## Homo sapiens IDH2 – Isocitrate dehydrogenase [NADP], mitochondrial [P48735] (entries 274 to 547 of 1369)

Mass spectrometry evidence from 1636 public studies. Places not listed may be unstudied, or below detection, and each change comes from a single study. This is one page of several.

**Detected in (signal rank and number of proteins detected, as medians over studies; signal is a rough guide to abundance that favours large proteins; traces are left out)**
iPSC-derived astrocytes (Homo sapiens with JC polyomavirus)	no. 320 of 7600 (1 study)
lymphoblastoid cells	no. 230 of 3600 (2 studies, 190 to 260)
OPM-2 cells	no. 340 of 8100 (1 study)
gastric tumor stroma	no. 150 of 1500 (1 study)
GP2d cells	no. 300 of 6200 (1 study)
esophagus	no. 200 of 2800 (6 studies, 75 to 710)
glioblastoma stem cells	no. 210 of 2900 (2 studies, 170 to 250)
duodenum	no. 140 of 1300 (2 studies, 130 to 150)
pericytes	no. 310 of 6500 (1 study)
dentate gyrus	no. 270 of 4900 (1 study)
SET-2 cells	no. 300 of 5900 (1 study)
sonicate fluid	no. 200 of 2700 (1 study)
nasal epithelium ALI culture	no. 260 of 4300 (1 study)
astrocytes	no. 250 of 4000 (3 studies, 210 to 520)
prostate	no. 200 of 2500 (5 studies, 170 to 220)
SaOS-2 cells	no. 290 of 5400 (2 studies, 280 to 300)
pleura	no. 290 of 5500 (1 study)
iPSC-derived retinal pigment epithelium	no. 340 of 7600 (1 study)
skin mast cells	no. 210 of 2900 (1 study)
LNCaP AI cells	no. 320 of 6700 (1 study)
Calu-3 cells (Homo sapiens with Severe acute respiratory syndrome coronavirus 2)	no. 340 of 7400 (4 studies, 190 to 530)
BE(2)-C cells	no. 290 of 5400 (2 studies, 280 to 310)
HT-29 cells	no. 340 of 7100 (6 studies, 180 to 2000)
MDA-MB-468 cells	no. 300 of 5600 (5 studies, 200 to 680)
C-28/I2 cells	no. 250 of 3800 (1 study)
oral squamous cell carcinoma	no. 270 of 4600 (1 study)
KG-1 cells	no. 310 of 6000 (1 study)
thrombus	no. 170 of 1800 (2 studies, 140 to 200)
endometrium	no. 250 of 4000 (1 study)
teratoma	no. 240 of 3400 (1 study)
OCI-AML5 cells	no. 310 of 5900 (1 study)
OCI-AML3 cells	no. 270 of 4300 (3 studies, 220 to 520)
iPSC-derived neuronal cells	no. 360 of 7600 (1 study)
pancreatic ductal adenocarcinoma xenograft (Homo sapiens with Mus musculus)	no. 220 of 2800 (1 study)
QH cells	no. 240 of 3500 (1 study)
HepAD38 cells	no. 270 of 4400 (1 study)
SW1710 cells	no. 200 of 2500 (1 study)
NB1 cells	no. 380 of 8300 (2 studies, 330 to 420)
cultured adipocytes	no. 320 of 6000 (1 study)
Calu-3 cells	no. 360 of 7400 (2 studies, 170 to 540)
skeletal muscle organoids	no. 120 of 920 (1 study)
CD8+ CAR-T cells	no. 330 of 6400 (1 study)
jejunal enterocytes	no. 330 of 6200 (1 study)
lung tumor	no. 290 of 4700 (5 studies, 240 to 440)
myotubes	no. 210 of 2500 (3 studies, 150 to 520)
SK-N-SH cells (Homo sapiens with West Nile virus)	no. 240 of 3200 (1 study)
SK-N-SH cells (Homo sapiens with Japanese encephalitis virus)	no. 240 of 3200 (1 study)
CD8+ T cells	no. 210 of 2400 (4 studies, 150 to 360)
3D bone model	no. 250 of 3300 (1 study)
HSMM-C3 cells	no. 270 of 4100 (1 study)
Expi293F cells	no. 250 of 3400 (1 study)
brainstem	no. 270 of 4000 (1 study)
frontal lobe	no. 230 of 3000 (1 study)
placenta barrier model	no. 360 of 7000 (1 study)
U-937 cells	no. 300 of 4900 (7 studies, 68 to 400)
SU.86.86 cells	no. 380 of 7900 (1 study)
intermediate monocytes	no. 280 of 4100 (1 study)
pancreatic stroma	no. 190 of 2000 (1 study)
nasal epithelium ALI culture (Homo sapiens with Severe acute respiratory syndrome coronavirus 2)	no. 280 of 4300 (1 study)
SK-BR-3 cells	no. 320 of 5600 (3 studies, 170 to 680)
UPMD2 cells	no. 240 of 3200 (1 study)
N/TERT-1 keratinocytes	no. 360 of 6900 (1 study)
organotypic epidermis	no. 360 of 6700 (1 study)
Mast97 cells	no. 410 of 8700 (1 study)
prefrontal cortex	no. 180 of 1600 (3 studies, 110 to 200)
SF188 cells	no. 230 of 2800 (1 study)
liver microtissues	no. 160 of 1300 (1 study)
CHLA-266 cells	no. 230 of 2700 (1 study)
terminal ileum	no. 170 of 1500 (1 study)
lung airway cells	no. 170 of 1500 (1 study)
Purkinje cells	no. 260 of 3400 (1 study)
OECM-1 cells	no. 370 of 6700 (1 study)
small airway	no. 230 of 2600 (1 study)
jejunal mucosa	no. 360 of 6400 (1 study)
regulatory T cells	no. 250 of 3100 (1 study)
NCI-H838 cells	no. 250 of 3100 (1 study)
adipose tissue mast cells	no. 240 of 3000 (1 study)
HEK293T cells (Homo sapiens with Severe acute respiratory syndrome coronavirus 2)	no. 330 of 5200 (1 study)
cultured cancer cells	no. 410 of 8300 (1 study)
iris	no. 240 of 2800 (1 study)
HMy2.C1R cells	no. 400 of 7700 (1 study)
skin tumor	no. 270 of 3500 (2 studies, 210 to 340)
glomeruli	no. 290 of 3800 (2 studies, 150 to 420)
Ishikawa cells	no. 340 of 5400 (2 studies, 250 to 430)
pericytes (Homo sapiens with Severe acute respiratory syndrome coronavirus 2)	no. 380 of 6500 (1 study)
synovial fibroblasts	no. 360 of 6000 (1 study)
NCI-H1568 cells	no. 400 of 7200 (1 study)
monocyte-derived mature dendritic cells (Homo sapiens with Human alphaherpesvirus 1)	no. 290 of 3900 (1 study)
colorectal adenoma	no. 340 of 5200 (2 studies, 180 to 510)
MCF7 and T47D cells	no. 410 of 7400 (1 study)
VL-17A cells	no. 370 of 6100 (1 study)
GAMG cells	no. 400 of 7000 (2 studies, 260 to 540)
fibroblasts (Homo sapiens with Human betaherpesvirus 5)	no. 400 of 6900 (1 study)
jejunal enteroids	no. 390 of 6700 (1 study)
KCNR cells	no. 450 of 8700 (1 study)
MUTZ-3 cells	no. 310 of 4200 (1 study)
trigeminal ganglion	no. 230 of 2300 (1 study)
KM12 cells	no. 360 of 5500 (2 studies, 280 to 450)
luminal progenitor cells	no. 370 of 5800 (1 study)
glioma stem cells	no. 410 of 7000 (3 studies, 360 to 550)
CD4+ T cells	no. 250 of 2700 (5 studies, 150 to 420)
brain microvascular endothelial cells	no. 340 of 4900 (5 studies, 260 to 1000)
PNT1A cells	no. 360 of 5300 (1 study)
head and neck squamous cell carcinoma tumor	no. 470 of 9200 (1 study)
pancreatic tumor epithelium	no. 280 of 3200 (1 study)
PLB-985 cells	no. 380 of 5900 (1 study)
gastric cancer cell lines	no. 430 of 7500 (1 study)
hepatocyte-like cells	no. 280 of 3300 (1 study)
prostate tumor orthograft (Homo sapiens with Mus musculus)	no. 270 of 3000 (1 study)
HFFF2 cells	no. 410 of 6700 (1 study)
ventricular zone	no. 260 of 2600 (1 study)
pericytes (Homo sapiens with Human immunodeficiency virus 1 with Severe acute respiratory syndrome coronavirus 2)	no. 410 of 6500 (1 study)
monocyte-derived mature dendritic cells	no. 320 of 3900 (1 study)
monocyte-derived mature dendritic cells (Homo sapiens with Human alphaherpesvirus 2)	no. 320 of 3900 (1 study)
hepatic stellate cells	no. 410 of 6400 (1 study)
Hs 578T cells	no. 390 of 5800 (1 study)
distal colon	no. 200 of 1600 (1 study)
skin organoid epidermis	no. 430 of 7100 (1 study)
HL-60 cells	no. 350 of 4600 (6 studies, 170 to 2100)
IMR-32 cells	no. 290 of 3200 (1 study)
vertebral bone marrow	no. 140 of 760 (1 study)
LP-1 cells	no. 470 of 8100 (1 study)
proximal colon	no. 210 of 1600 (1 study)
BJ fibroblasts	no. 260 of 2500 (1 study)
cancer-associated fibroblasts	no. 430 of 6700 (2 studies, 360 to 500)
neutrophils	no. 280 of 2900 (5 studies, 200 to 780)
liver sinusoidal endothelial cells	no. 440 of 6800 (1 study)
kidney tubular epithelial cells	no. 510 of 9200 (1 study)
mature monocyte-derived dendritic cells (Homo sapiens with human herpesvirus 1)	no. 330 of 3800 (1 study)
T2 cells	no. 370 of 4700 (1 study)
MOLM-13 cells	no. 370 of 4800 (4 studies, 260 to 760)
embryoid bodies	no. 460 of 7200 (1 study)
iPSC-derived astrocytes	no. 450 of 6800 (4 studies, 66 to 920)
motor cortex	no. 300 of 3000 (1 study)
blood neutrophils	no. 320 of 3500 (10 studies, middle half 300 to 380)
SK-N-SH cells (Homo sapiens with Severe acute respiratory syndrome coronavirus 2)	no. 370 of 4600 (1 study)
trophectoderm-like cells	no. 510 of 8600 (1 study)
ACH-3P cells	no. 280 of 2600 (1 study)
cortical plate	no. 280 of 2600 (1 study)
mature monocyte-derived dendritic cells (Homo sapiens with human herpesvirus 2)	no. 340 of 3800 (1 study)
SW48 cells	no. 320 of 3400 (1 study)
brown adipocytes	no. 310 of 3100 (1 study)
HFFF-TERT fibroblasts (Homo sapiens with human cytomegalovirus)	no. 420 of 5800 (1 study)
endothelial cells	no. 290 of 2700 (2 studies, 220 to 360)
RPMI-8226 cells	no. 390 of 4900 (3 studies, 150 to 390)
iPSC-derived midbrain progenitor cells	no. 460 of 6700 (1 study)
KMS-34 cells	no. 390 of 4700 (1 study)
skull bone marrow	no. 370 of 4300 (1 study)
nasal mucosa	no. 280 of 2400 (2 studies, 150 to 410)
HFFF-TERT fibroblasts	no. 470 of 6900 (2 studies, 360 to 590)
dermal fibroblasts	no. 420 of 5300 (10 studies, middle half 360 to 680)
U1 cells (Homo sapiens with Human immunodeficiency virus 1)	no. 460 of 6400 (1 study)
HEL92.1.7 cells	no. 440 of 5800 (1 study)
AGS cells	no. 420 of 5300 (3 studies, 350 to 780)
ARPE-19 cells	no. 470 of 6600 (2 studies, 400 to 540)
decidua	no. 250 of 1900 (1 study)
HFFF-TERT fibroblasts (Homo sapiens with Vaccinia virus)	no. 490 of 6900 (2 studies, 360 to 610)
Huh7 xenograft tumor (Homo sapiens with Mus musculus)	no. 390 of 4400 (1 study)
pancreatic neuroendocrine neoplasm	no. 490 of 7000 (1 study)
thyroid gland	no. 370 of 4000 (3 studies, 350 to 730)
HUVEC	no. 460 of 6000 (7 studies, 340 to 640)
AC16 cells	no. 470 of 6500 (2 studies, 440 to 500)
SD-1 cells	no. 440 of 5700 (1 study)
HMC3 cells	no. 530 of 8100 (2 studies, 460 to 600)
infected red blood cells (Plasmodium falciparum with Homo sapiens)	no. 260 of 1900 (1 study)
LS1034 cells	no. 530 of 7900 (1 study)
umbilical artery	no. 130 of 500 (1 study)
skin	no. 320 of 2900 (13 studies, middle half 240 to 360)
brain organoids (Homo sapiens with Oropouche virus)	no. 430 of 5200 (1 study)
mesangial cells	no. 500 of 6800 (1 study)
uterosacral ligament	no. 180 of 870 (1 study)
AC16 cells (Homo sapiens with Severe acute respiratory syndrome coronavirus 2)	no. 400 of 4400 (1 study)
pheochromocytoma cells	no. 370 of 3600 (1 study)
Panc-1 cells	no. 440 of 5300 (9 studies, middle half 400 to 560)
HFFF-TERT fibroblasts (Homo sapiens with Human betaherpesvirus 5)	no. 510 of 7000 (2 studies, 320 to 700)
HFF-1 cells (Homo sapiens with Human betaherpesvirus 5)	no. 440 of 5100 (1 study)
pancreatic islets	no. 420 of 4700 (3 studies, 140 to 840)
Huh1 cells	no. 470 of 5900 (2 studies, 380 to 570)
mature monocyte-derived dendritic cells	no. 380 of 3800 (1 study)
KG-1a cells	no. 480 of 6000 (1 study)
LNCaP-abl cells	no. 270 of 1900 (1 study)
chronic lymphocytic leukemia cells	no. 390 of 3800 (3 studies, 210 to 640)
OMM2.5 cells	no. 370 of 3400 (1 study)
BeWo b30 cells	no. 400 of 4000 (1 study)
brainstem organoids	no. 350 of 3000 (1 study)
KURAMOCHI cells	no. 460 of 5100 (1 study)
dermal microvascular endothelial cells	no. 530 of 6700 (2 studies, 390 to 660)
lung microvascular endothelial cells	no. 440 of 4600 (1 study)
HLE-B3 cells	no. 440 of 4600 (1 study)
breast	no. 310 of 2300 (6 studies, 220 to 720)
brain parenchyma	no. 160 of 570 (1 study)
HK-2 cells	no. 440 of 4600 (2 studies, 170 to 720)
differentiated SH-SY5Y cells	no. 240 of 1300 (1 study)
circulating osteoprogenitor cells	no. 350 of 2900 (1 study)
epithelium overlying fibroblastic foci	no. 330 of 2500 (1 study)
T cells	no. 400 of 3700 (7 studies, 280 to 660)
anus	no. 330 of 2600 (1 study)
bone marrow stromal stem cells	no. 400 of 3700 (1 study)
SK-N-BE(2)-C cells	no. 460 of 4700 (1 study)
blood	no. 390 of 3400 (1 study)
rectal cancer	no. 420 of 4000 (1 study)
NT2 cells	no. 520 of 6100 (2 studies, 520 to 530)
tonsil	no. 400 of 3600 (2 studies, 390 to 410)
NLF cells	no. 400 of 3600 (1 study)
A673 cells	no. 520 of 5900 (2 studies, 470 to 560)
white blood cells	no. 310 of 2100 (2 studies, 230 to 390)
pluripotent stem cells	no. 510 of 5600 (1 study)
RCC4 cells	no. 540 of 6300 (1 study)
sputum	no. 330 of 2200 (2 studies, 220 to 430)
gingival fibroblasts (Homo sapiens with Human alphaherpesvirus 1)	no. 500 of 5200 (1 study)
RMG-1 cells	no. 350 of 2500 (1 study)
leukocytes	no. 210 of 880 (1 study)
NCI-H1650 cells	no. 400 of 3300 (1 study)
pancreatic tumor stroma	no. 310 of 1900 (1 study)
MNT-1 cells	no. 530 of 5800 (2 studies, 320 to 750)
293T cells (Homo sapiens with Severe acute respiratory syndrome coronavirus 2)	no. 610 of 7600 (1 study)
lung adenocarcinoma cells	no. 530 of 5600 (3 studies, 300 to 1600)
iPSC-derived neural stem cells (Homo sapiens with Zika virus)	no. 270 of 1500 (1 study)
451Lu cells	no. 440 of 4000 (1 study)
dental pulp stem cells	no. 470 of 4400 (1 study)
A2780 cells	no. 560 of 6100 (4 studies, 380 to 1200)
RPTEC/TERT1 cells	no. 410 of 3300 (2 studies, 320 to 500)
fibroblasts (Homo sapiens with Murine respirovirus)	no. 610 of 7300 (1 study)
synovial membrane	no. 600 of 7000 (1 study)
blood outgrowth endothelial cells	no. 650 of 8300 (1 study)
naive B cells	no. 410 of 3300 (2 studies, 380 to 440)
mammary xenograft tumor (Homo sapiens with Mus musculus)	no. 640 of 8100 (1 study)
seminal vesicle	no. 310 of 1800 (1 study)
hTERT-BJ-5ta fibroblasts	no. 340 of 2300 (1 study)
OMM2.3 cells	no. 410 of 3300 (1 study)
NCI-H2030 cells	no. 540 of 5600 (2 studies, 500 to 580)
articular chondrocytes	no. 610 of 7200 (1 study)
CaOV3 cells	no. 510 of 5000 (1 study)
SIG-M5 cells	no. 560 of 5800 (1 study)
fibroblasts	no. 550 of 5700 (6 studies, 210 to 980)
imBMEP-A cells	no. 440 of 3500 (1 study)
CFPAC-1 cells	no. 350 of 2200 (2 studies, 230 to 460)
MEL202 R625G-DEG cells	no. 660 of 7900 (1 study)
dermal lymphatic endothelial cells	no. 510 of 4600 (1 study)
iPSC-derived neural stem cells	no. 290 of 1500 (1 study)
lung endothelial cells	no. 690 of 8500 (1 study)
skin fibroblasts	no. 470 of 3900 (10 studies, middle half 420 to 540)
SCC-25 cells	no. 430 of 3300 (1 study)
MDA-MB-436 cells	no. 310 of 1600 (1 study)
umbilical vein endothelial cells	no. 490 of 4100 (6 studies, 340 to 1100)
trophoblast stem cells	no. 550 of 5200 (2 studies, 300 to 810)
lung	no. 420 of 3100 (11 studies, middle half 280 to 510)
BPH1 cells	no. 300 of 1600 (1 study)
osteoblasts	no. 650 of 7100 (1 study)
CHP-212 cells	no. 340 of 1900 (1 study)
brain capillary	no. 150 of 390 (1 study)
mural thrombus	no. 320 of 1700 (1 study)
kidney endothelial cells	no. 720 of 8500 (1 study)
bone marrow stromal cells	no. 410 of 2800 (2 studies, 320 to 510)
mitral valve	no. 340 of 1900 (2 studies, 290 to 390)
skull	no. 510 of 4200 (2 studies, 240 to 780)
HPAF-II cells	no. 410 of 2700 (3 studies, 340 to 700)
Tig120 fibroblasts	no. 460 of 3500 (1 study)
brain endothelial cells	no. 730 of 8500 (1 study)
liver endothelial cells	no. 730 of 8400 (1 study)
MRC-5 cells (Homo sapiens with Simian adenovirus Y25 with Severe acute respiratory syndrome coronavirus 2)	no. 610 of 5900 (1 study)
UPMM2 cells	no. 440 of 3000 (1 study)
PC-3 cells	no. 610 of 5800 (10 studies, middle half 540 to 990)
SW620 cells	no. 570 of 5000 (6 studies, 240 to 940)
cardiac endothelial cells	no. 750 of 8400 (1 study)
glomerulus	no. 350 of 1800 (5 studies, 280 to 600)
OVCAR-3 cells	no. 760 of 8700 (2 studies, 730 to 800)
endothelial colony forming cells	no. 750 of 8300 (1 study)
IMR-90 cells	no. 710 of 7500 (1 study)
olfactory mucosa	no. 480 of 3300 (1 study)
thoracic aorta	no. 680 of 6800 (1 study)
bone marrow mesenchymal stromal cells	no. 570 of 4800 (2 studies, 500 to 650)
HFFF2 cells (Homo sapiens with Human betaherpesvirus 5)	no. 680 of 6800 (1 study)
aortic endothelial cells	no. 650 of 6100 (2 studies, 450 to 850)